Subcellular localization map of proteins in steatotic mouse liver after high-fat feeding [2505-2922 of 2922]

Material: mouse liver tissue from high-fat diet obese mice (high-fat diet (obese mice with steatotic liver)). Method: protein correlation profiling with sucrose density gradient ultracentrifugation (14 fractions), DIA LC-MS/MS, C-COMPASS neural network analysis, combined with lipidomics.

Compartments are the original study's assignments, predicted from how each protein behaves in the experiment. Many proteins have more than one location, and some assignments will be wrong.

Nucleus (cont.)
Rreb1 (Ras-responsive element-binding protein 1); Rrp1 (Ribosomal RNA processing protein 1 homolog A); Rrp12 (RRP12-like protein); Rrp15 (RRP15-like protein); Rsbn1l (Round spermatid basic protein 1-like); Rsl1d1 (Ribosomal L1 domain-containing protein 1); Rtf2 (Replication termination factor 2); Ruvbl1 (RuvB-like 1); Ruvbl2 (RuvB-like 2); Rxra (Retinoic acid receptor RXR-alpha); S100a8 (Protein S100-A8): annotated in UniProt as secreted and cytoplasm.
S100a9 (Protein S100-A9): annotated in UniProt as secreted and cytoplasm; Safb2 (Scaffold attachment factor B2); Sarnp (SAP domain-containing ribonucleoprotein); Sart1 (U4/U6.U5 tri-snRNP-associated protein 1); Sart3 (Spliceosome associated factor 3, U4/U6 recycling protein); Scaf4 (SR-related and CTD-associated factor 4); Scai (Protein SCAI); Sdad1 (Protein SDA1 homolog); Senp3 (Sentrin-specific protease 3); Sf3a1 (Splicing factor 3A subunit 1); Sf3a3 (Splicing factor 3A subunit 3).
Sf3b2 (Splicing factor 3B subunit 2); Sf3b3 (Splicing factor 3B subunit 3); Sf3b4 (Splicing factor 3B subunit 4); Sf3b5 (Splicing factor 3B subunit 5); Sf3b6 (Splicing factor 3B subunit 6); Sfpq (Splicing factor, proline- and glutamine-rich); Sin3a (Paired amphipathic helix protein Sin3a); Skic8 (Superkiller complex protein 8); Sltm (SAFB-like transcription modulator); Slu7 (Pre-mRNA-splicing factor SLU7); Slx9 (Ribosome biogenesis protein SLX9 homolog).
Smad1 (Mothers against decapentaplegic homolog 1); Smad6 (Mothers against decapentaplegic homolog 6); Smarca5 (SWI/SNF-related matrix-associated actin-dependent regulator of chromatin subfamily A member 5); Smarcc1 (SWI/SNF complex subunit SMARCC1); Smarcc2 (SWI/SNF related, matrix associated, actin dependent regulator of chromatin, subfamily c, member 2); Smarce1 (SWI/SNF-related matrix-associated actin-dependent regulator of chromatin subfamily E member 1); Smc1a (Structural maintenance of chromosomes protein 1A); Smc2 (Structural maintenance of chromosomes protein 2); Smc3 (Structural maintenance of chromosomes protein 3); Smchd1 (Structural maintenance of chromosomes flexible hinge domain-containing protein 1); Smu1 (WD40 repeat-containing protein SMU1).
Snrnp200 (U5 small nuclear ribonucleoprotein 200 kDa helicase); Snrnp27 (U4/U6.U5 small nuclear ribonucleoprotein 27 kDa protein); Snrnp40 (U5 small nuclear ribonucleoprotein 40 kDa protein); Snrnp70 (U1 small nuclear ribonucleoprotein 70 kDa); Snrpa (U1 small nuclear ribonucleoprotein A); Snrpa1 (U2 small nuclear ribonucleoprotein A'); Snrpb (Small nuclear ribonucleoprotein-associated protein B); Snrpb2 (U2 small nuclear ribonucleoprotein B''); Snrpc (U1 small nuclear ribonucleoprotein C); Snrpd1 (Small nuclear ribonucleoprotein Sm D1); Snrpd2 (Small nuclear ribonucleoprotein Sm D2).
Snrpd3 (Small nuclear ribonucleoprotein Sm D3); Snrpf (Small nuclear ribonucleoprotein F); Snu13 (NHP2-like protein 1); Snw1 (SNW domain-containing protein 1); Sp100 (Nuclear antigen Sp100); Sp110 (Sp110 nuclear body protein); Sp140 (Sp140 nuclear body protein); Srebf2 (Sterol regulatory element-binding protein 2); Srrt (Serrate RNA effector molecule homolog); Srsf10 (Serine/arginine-rich splicing factor 10); Srsf2 (Serine/arginine-rich splicing factor 2).
Srsf3 (Serine/arginine-rich splicing factor 3); Srsf4 (Serine and arginine-rich splicing factor 4); Srsf5 (Serine/arginine-rich splicing factor 5); Srsf6 (Serine/arginine-rich splicing factor 6); Srsf7 (Serine/arginine-rich splicing factor 7); Srsf9 (Serine/arginine-rich splicing factor 9); Ssb (Lupus La protein homolog); Ssu72 (RNA polymerase II subunit A C-terminal domain phosphatase SSU72); Stk24 (Serine/threonine-protein kinase 24); Stk35 (Serine/threonine-protein kinase 35); Strbp (Spermatid perinuclear RNA-binding protein): annotated in UniProt as cytoplasm and cytoskeleton.
Sub1 (Activated RNA polymerase II transcriptional coactivator p15); Suds3 (Sin3 histone deacetylase corepressor complex component SDS3); Sumo1 (Small ubiquitin-related modifier 1); Sun1 (SUN domain-containing protein 1); Sun2 (SUN domain-containing protein 2); Supt5h (Transcription elongation factor SPT5); Supt6h (Transcription elongation factor SPT6); Suz12 (Polycomb protein Suz12); Syne1 (Nesprin-1); Taf7 (Transcription initiation factor TFIID subunit 7); Tbl1x (F-box-like/WD repeat-containing protein TBL1X).
Tbl1xr1 (F-box-like/WD repeat-containing protein TBL1XR1); Tbl3 (Transducin beta-like protein 3); Tcerg1 (Transcription elongation regulator 1); Tex10 (Testis-expressed protein 10); Tfip11 (Tuftelin-interacting protein 11); Thap11 (THAP domain-containing protein 11); Thoc1 (THO complex subunit 1); Thoc5 (THO complex subunit 5 homolog); Thoc7 (THO complex subunit 7 homolog); Thrap3 (Thyroid hormone receptor-associated protein 3); Thyn1 (Thymocyte nuclear protein 1).
Tial1 (Nucleolysin TIAR); Tinf2 (Terf1 (TRF1)-interacting nuclear factor 2); Tma16 (Translation machinery-associated protein 16); Tmem97 (Sigma intracellular receptor 2); Tmpo (Lamina-associated polypeptide 2, isoforms beta/delta/epsilon/gamma); Top1 (DNA topoisomerase 1); Top2b (DNA topoisomerase 2-beta); Tor1aip1 (Torsin-1A-interacting protein 1); Tor3a (Torsin-3A): annotated in UniProt as cytoplasm and endoplasmic reticulum; Tpr (Nucleoprotein TPR); Trim28 (Transcription intermediary factor 1-beta).
Trim33 (Tripartite motif-containing 33); Trir (Telomerase RNA component interacting RNase); Ttf2 (Transcription termination factor 2); U2af1 (Splicing factor U2AF 35 kDa subunit); U2af2 (Splicing factor U2AF 65 kDa subunit); U2surp (U2 snRNP-associated SURP motif-containing protein); Ugt1a7 (UDP-glucuronosyltransferase 1A7): annotated in UniProt as endoplasmic reticulum; Usp39 (Ubiquitin carboxyl-terminal hydrolase 39); Utp14a (U3 small nucleolar RNA-associated protein 14 homolog A); Utp15 (U3 small nucleolar RNA-associated protein 15 homolog); Utp25 (U3 small nucleolar RNA-associated protein 25 homolog).
Utp4 (U3 small nucleolar RNA-associated protein 4 homolog); Vezf1 (Vascular endothelial zinc finger 1); Vrk1 (Serine/threonine-protein kinase VRK1); Vrk3 (Serine/threonine-protein kinase VRK3); Wac (WW domain-containing adapter protein with coiled-coil); Wbp11 (WW domain-binding protein 11); Wdr18 (WD repeat-containing protein 18); Wdr33 (pre-mRNA 3' end processing protein WDR33); Wdr36 (WD repeat domain 36); Wdr43 (WD repeat-containing protein 43); Wdr5 (WD repeat-containing protein 5).
Wdr82 (WD repeat-containing protein 82); Wdr89 (WD repeat-containing protein 89); Wrn (Bifunctional 3'-5' exonuclease/ATP-dependent helicase WRN); Wrnip1 (ATPase WRNIP1); Xaf1 (XIAP-associated factor 1); Xrcc1 (DNA repair protein XRCC1); Xrcc6 (X-ray repair cross-complementing protein 6); Xrn2 (5'-3' exoribonuclease 2); Yeats4 (YEATS domain-containing protein 4); Zbtb20 (Zinc finger and BTB domain-containing protein 20); Zc3h11a (Zinc finger CCCH domain-containing protein 11A).
Zc3h14 (Zinc finger CCCH domain-containing protein 14); Zcrb1 (Zinc finger CCHC-type and RNA-binding motif-containing protein 1); Zfr (Zinc finger RNA-binding protein); Zfx (Zinc finger X-chromosomal protein); Zhx2 (Zinc fingers and homeoboxes protein 2); Zkscan3 (Zinc finger protein with KRAB and SCAN domains 3); Znf207 (BUB3-interacting and GLEBS motif-containing protein ZNF207); Znf219 (Zinc finger protein 219); Znf24 (Zinc finger protein 24); Znf260 (Zinc finger protein 260); Znf281 (Zinc finger protein 281).
Znf319 (Zinc finger protein 319); Znf385a (Zinc finger protein 385A); Znf512 (Zinc finger protein 512); Znf574 (Zinc finger protein 574); Znf592 (Zinc finger protein 592); Znf655 (Zinc finger protein 655); Znf787 (Zinc finger protein 787); Znf865 (Zinc finger protein 865); Zrsr2-ps1 (U2 small nuclear ribonucleoprotein auxiliary factor 35 kDa subunit-related protein 2-like); Zscan21 (Zinc finger and SCAN domain-containing protein 21).

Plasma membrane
Abca1 (Phospholipid-transporting ATPase ABCA1); Abcb11 (Bile salt export pump); Abcb4 (Phosphatidylcholine translocator ABCB4); Abcc2 (ATP-binding cassette sub-family C member 2); Abcc6 (ATP-binding cassette sub-family C member 6); Abcg2 (Broad substrate specificity ATP-binding cassette transporter ABCG2); Adam10 (Disintegrin and metalloproteinase domain-containing protein 10); Add3 (Gamma-adducin).
Adgrl2 (Adhesion G protein-coupled receptor L2); Adra1b (Alpha-1B adrenergic receptor); Anpep (Aminopeptidase N); Antxr2 (Anthrax toxin receptor); Ap2a1 (AP-2 complex subunit alpha-1); Ap2a2 (AP-2 complex subunit alpha-2); Ap2b1 (AP-2 complex subunit beta); Ap2m1 (AP-2 complex subunit mu).
Ap2s1 (AP-2 complex subunit sigma); Aqp1 (Aquaporin-1); Arhgap21 (Rho GTPase-activating protein 21); Arhgef17 (Rho guanine nucleotide exchange factor 17); Art4 (Ecto-ADP-ribosyltransferase 4); Arvcf (Splicing regulator ARVCF); Atp1a1 (Sodium/potassium-transporting ATPase subunit alpha-1); Atp1b1 (Sodium/potassium-transporting ATPase subunit beta-1).
Atp1b3 (Sodium/potassium-transporting ATPase subunit beta-3); Atp2b4 (Plasma membrane calcium-transporting ATPase 4); Atp8b1 (Phospholipid-transporting ATPase IC); B2m (Beta-2-microglobulin); Baiap2 (BAR/IMD domain-containing adapter protein 2): annotated in UniProt as cytoplasm and membrane; Baiap2l1 (BAR/IMD domain-containing adapter protein 2-like 1): annotated in UniProt as cytoplasm and cytoskeleton; Calm1 (Calmodulin-1): annotated in UniProt as cytoplasm and cytoskeleton; Cavin2 (Caveolae-associated protein 2): annotated in UniProt as cytoplasm and cytosol.
Ccny (Cyclin-Y); Cd36 (Platelet glycoprotein 4); Cd47 (Leukocyte surface antigen CD47); Cd68 (Macrosialin); Cd81 (CD81 antigen); Cd82 (CD82 antigen); Cdh1 (Cadherin-1); Cdk17 (Cyclin-dependent kinase 17).
Cemip2 (Cell surface hyaluronidase); Clca3a1 (Calcium-activated chloride channel regulator 3A-1); Cldn3 (Claudin-3); Clmn (Calmin); Clu (Clusterin); Cmtm6 (CKLF-like MARVEL transmembrane domain-containing protein 6); Cnnm3 (Metal transporter CNNM3); Col4a2 (Collagen alpha-2(IV) chain).
Col6a1 (Collagen alpha-1(VI) chain); Col6a2 (Collagen alpha-2(VI) chain); Col6a3 (Collagen, type VI, alpha 3); Coro1c (Coronin-1C); Cr1l (Complement component receptor 1-like protein); Ctnna1 (Catenin alpha-1); Ctnnb1 (Catenin beta-1); Cxadr (Coxsackievirus and adenovirus receptor homolog).
Cyp4b1 (Cytochrome P450 4B1): annotated in UniProt as endoplasmic reticulum and microsome membrane; Daam1 (Disheveled-associated activator of morphogenesis 1): annotated in UniProt as cytoplasm and cytoskeleton; Dag1 (Dystroglycan 1); Dapk1 (Death-associated protein kinase 1); Des (Desmin); Dmd (Dystrophin); Dock10 (Dedicator of cytokinesis protein 10): annotated in UniProt as nucleus and cytoplasm; Dpp4 (Dipeptidyl peptidase 4).
Dsc2 (Desmocollin-2); Dsg2 (Desmoglein-2); Eepd1 (Endonuclease/exonuclease/phosphatase family domain-containing protein 1); Efr3a (Protein EFR3 homolog A); Emilin1 (EMILIN-1); Enpep (Glutamyl aminopeptidase); Enpp3 (Ectonucleotide pyrophosphatase/phosphodiesterase family member 3); Entpd2 (Ectonucleoside triphosphate diphosphohydrolase 2).
Epb41l2 (Band 4.1-like protein 2); Epn3 (Epsin-3): annotated in UniProt as cytoplasm and cell cortex; Eppk1 (Epiplakin); Eps15l1 (Epidermal growth factor receptor substrate 15-like 1); F11 (Coagulation factor XI); F11r (Junctional adhesion molecule A); Fam110a (Protein FAM110A): annotated in UniProt as cytoplasm and cytoskeleton; Fam234a (Protein FAM234A).
Fam83h (Protein FAM83H): annotated in UniProt as cytoplasm and cytoskeleton; Farp2 (FERM, ARHGEF and pleckstrin domain-containing protein 2); Fat1 (FAT atypical cadherin 1); Fcgr2b (Fc receptor, IgG, low affinity IIb); Flot1 (Flotillin-1); Flt4 (Vascular endothelial growth factor receptor 3); Fn1 (Fibronectin); Frk (Tyrosine-protein kinase FRK): annotated in UniProt as cytoplasm and nucleus.
Gba1 (Lysosomal acid glucosylceramidase): annotated in UniProt as lysosome; Ggt5 (Glutathione hydrolase 5 proenzyme); Gimap1 (GTPase IMAP family member 1): annotated in UniProt as endoplasmic reticulum and Golgi; Gna11 (Guanine nucleotide-binding protein subunit alpha-11); Gna13 (Guanine nucleotide-binding protein subunit alpha-13); Gnai2 (Guanine nucleotide-binding protein G(i) subunit alpha-2); Gnai3 (Guanine nucleotide-binding protein G(i) subunit alpha-3); Gnas (Guanine nucleotide-binding protein G(s) subunit alpha isoforms short).
Gnb1 (Guanine nucleotide-binding protein G(I)/G(S)/G(T) subunit beta-1); Gng12 (Guanine nucleotide-binding protein G(I)/G(S)/G(O) subunit gamma-12); H2-T23 (H-2 class I histocompatibility antigen, D-37 alpha chain); Hfe (Hereditary hemochromatosis protein homolog); Hmox1 (Heme oxygenase 1): annotated in UniProt as endoplasmic reticulum; Hras (GTPase HRas); Hspa12b (Heat shock 70 kDa protein 12B); Hycc1 (Hyccin PI4KA lipid kinase complex subunit 1).
Icam1 (Intercellular adhesion molecule 1); Inpp5a (inositol-polyphosphate 5-phosphatase); Irgm1 (Immunity-related GTPase family M protein 1); Itga1 (Integrin alpha-1); Itga5 (Integrin alpha-5); Itgav (Integrin alpha-V); Itgb1 (Integrin beta-1); Itgb3 (Integrin beta-3).
Jup (Junction plakoglobin); Kcnj8 (ATP-sensitive inward rectifier potassium channel 8); Klk1b8 (Kallikrein 1-related peptidase b8); Kras (GTPase KRas); Krt18 (Keratin, type I cytoskeletal 18): annotated in UniProt as nucleus and cytoplasm; Krt8 (Keratin, type II cytoskeletal 8): annotated in UniProt as cytoplasm and nucleus; Lifr (Leukemia inhibitory factor receptor); Lima1 (LIM domain and actin-binding protein 1).
Lin7a (Protein lin-7 homolog A); Lin7c (Protein lin-7 homolog C); Lpar1 (Lysophosphatidic acid receptor 1); Lsr (Lipolysis-stimulated lipoprotein receptor); Lyn (Tyrosine-protein kinase Lyn); Magix (PDZ domain-containing protein MAGIX); Mme (Neprilysin); Mprip (Myosin phosphatase Rho-interacting protein): annotated in UniProt as cytoplasm and cytoskeleton.
Myo1c (Unconventional myosin-Ic): annotated in UniProt as cytoplasm and nucleus; Myo1d (Unconventional myosin-Id); Naa60 (N-alpha-acetyltransferase 60): annotated in UniProt as Golgi; Nectin1 (Nectin-1); Nectin2 (Nectin-2); Nectin3 (Nectin-3); Ngb (Neuroglobin): annotated in UniProt as cytoplasm and cytosol; Nherf1 (Na(+)/H(+) exchange regulatory cofactor NHE-RF1).
Nherf2 (Na(+)/H(+) exchange regulatory cofactor NHE-RF2); Nid2 (Nidogen-2); Nod1 (Nucleotide-binding oligomerization domain-containing protein 1); Notch1 (Neurogenic locus notch homolog protein 1); Noxa1 (NADPH oxidase activator 1); Nrp1 (Neuropilin-1); Nt5e (5'-nucleotidase); Or6b13 (Olfactory receptor).
Pawr (PRKC apoptosis WT1 regulator protein): annotated in UniProt as cytoplasm and nucleus; Pcdh1 (Protocadherin 1); Pdzk1 (Na(+)/H(+) exchange regulatory cofactor NHE-RF3); Phldb2 (Pleckstrin homology-like domain family B member 2): annotated in UniProt as cytoplasm and membrane; Pkp2 (Plakophilin-2); Plekha6 (Pleckstrin homology domain-containing family A member 6); Plekha7 (Pleckstrin homology domain-containing family A member 7); Plpp3 (Phospholipid phosphatase 3).
Plscr1 (Phospholipid scramblase 1); Plscr3 (Phospholipid scramblase 3): annotated in UniProt as mitochondrion and nucleus; Plxna1 (Plexin-A1); Plxna2 (Plexin-A2); Plxna4 (Plexin-A4); Plxnb1 (Plexin-B1); Poglut2 (Protein O-glucosyltransferase 2): annotated in UniProt as endoplasmic reticulum; Ppp1r12a (Protein phosphatase 1 regulatory subunit 12A): annotated in UniProt as cytoplasm and cytoskeleton.
Ptgfrn (Prostaglandin F2 receptor negative regulator): annotated in UniProt as endoplasmic reticulum and Golgi; Ptpra (Receptor-type tyrosine-protein phosphatase alpha); Ptprk (Receptor-type tyrosine-protein phosphatase kappa); Pvr (Poliovirus receptor); Q91Z58 (Uncharacterized protein C6orf132 homolog); Q9CYS6 (Uncharacterized protein C2orf72 homolog); Rab31 (RAB31, member RAS oncogene family); Rab8a (Ras-related protein Rab-8A).
Raet1d (Retinoic acid early-inducible protein 1-delta); Rai14 (Ankycorbin); Rala (Ras-related protein Ral-A); Ralb (Ras-related protein Ral-B); Rap1a (Ras-related protein Rap-1A); Rap1b (Ras-related protein Rap-1b); Rap2b (Ras-related protein Rap-2b): annotated in UniProt as recycling endosome membrane; Rasa3 (Ras GTPase-activating protein 3).
Rasip1 (Ras-interacting protein 1): annotated in UniProt as cytoplasm and perinuclear region; Rell1 (RELT-like protein 1); Rhag (Ammonium transporter Rh type A); Rhbg (Ammonium transporter Rh type B); Rhog (Rho-related GTP-binding protein RhoG); Rp2 (Protein XRP2); Rras (Ras-related protein R-Ras); Rras2 (Ras-related protein R-Ras2).
Rtp3 (Receptor-transporting protein 3); S1pr1 (Sphingosine 1-phosphate receptor 1); Scarb1 (Scavenger receptor class B member 1); Sccpdh (Saccharopine dehydrogenase-like oxidoreductase); Scrib (Protein scribble homolog); Serhl (Serine hydrolase-like); Serinc5 (Serine incorporator 5); Sipa1 (Signal-induced proliferation-associated protein 1): annotated in UniProt as nucleus and cytoplasm.
Sipa1l1 (Signal-induced proliferation-associated 1-like protein 1): annotated in UniProt as cytoplasm and cytoskeleton; Skap2 (Src kinase-associated phosphoprotein 2): annotated in UniProt as cytoplasm; Slc10a1 (Hepatic sodium/bile acid cotransporter); Slc12a7 (Solute carrier family 12 member 7); Slc12a9 (Solute carrier family 12 member 9); Slc16a1 (Monocarboxylate transporter 1); Slc17a5 (Sialin); Slc22a1 (Solute carrier family 22 member 1).
Slc22a4 (Solute carrier family 22 member 4); Slc22a7 (Solute carrier family 22 member 7); Slc23a1 (Solute carrier family 23 member 1); Slc29a1 (Equilibrative nucleoside transporter 1); Slc2a1 (Solute carrier family 2, facilitated glucose transporter member 1); Slc2a2 (Solute carrier family 2, facilitated glucose transporter member 2); Slc30a1 (Proton-coupled zinc antiporter SLC30A1); Slc30a10 (Calcium/manganese antiporter SLC30A10).
Slc38a3 (Sodium-coupled neutral amino acid transporter 3); Slc38a4 (Sodium-coupled neutral amino acid transporter 4); Slc3a2 (Amino acid transporter heavy chain SLC3A2); Slc43a2 (Large neutral amino acids transporter small subunit 4); Slc47a1 (Multidrug and toxin extrusion protein 1); Slco1a1 (Solute carrier organic anion transporter family member 1A1); Slco1b2 (Solute carrier organic anion transporter family member 1B2); Slco2a1 (Solute carrier organic anion transporter family member 2A1).
Slco2b1 (Solute carrier organic anion transporter family member); Smpd3 (Sphingomyelin phosphodiesterase 3); Snap23 (Synaptosomal-associated protein 23); Sntb1 (Beta-1-syntrophin); Sntb2 (Beta-2-syntrophin); Snx18 (Sorting nexin); Snx33 (Sorting nexin-33): annotated in UniProt as cytoplasm and cytosol; Snx9 (Sorting nexin-9).
Sorbs3 (Vinexin); Sptbn1 (Spectrin beta chain, non-erythrocytic 1); Sptbn2 (Spectrin beta chain); Steap4 (Metalloreductase STEAP4); Sting1 (Stimulator of interferon genes protein); Stom (Stomatin); Stx4 (Syntaxin-4); Stx7 (Syntaxin-7): annotated in UniProt as early endosome membrane.
Stxbp3 (Syntaxin-binding protein 3); Susd2 (Sushi domain-containing protein 2); Syngap1 (Synaptic Ras GTPase activating protein 1 homolog (rat)); Tbc1d10a (TBC1 domain family member 10A): annotated in UniProt as cell projection and microvillus; Tcaf2 (TRPM8 channel-associated factor 2); Tjp2 (Tight junction protein 2); Tjp3 (Tight junction protein 3); Tmem30a (Cell cycle control protein 50A).
Tmod3 (Tropomodulin-3): annotated in UniProt as cytoplasm and cytoskeleton; Tns1 (Tensin-1); Tns2 (Tensin-2); Trmt10c (tRNA methyltransferase 10 homolog C): annotated in UniProt as mitochondrion; Ttc7a (Tetratricopeptide repeat protein 7A); Uaca (Uveal autoantigen with coiled-coil domains and ankyrin repeats): annotated in UniProt as nucleus and cytoplasm; Ubl3 (Ubiquitin-like protein 3); Ushbp1 (Harmonin-binding protein USHBP1).
Vim (Vimentin); Wasf2 (Actin-binding protein WASF2); Wwp1 (NEDD4-like E3 ubiquitin-protein ligase WWP1); Yes1 (Tyrosine-protein kinase Yes); Zdbf2 (DBF4-type zinc finger-containing protein 2 homolog); Zdhhc5 (Palmitoyltransferase ZDHHC5).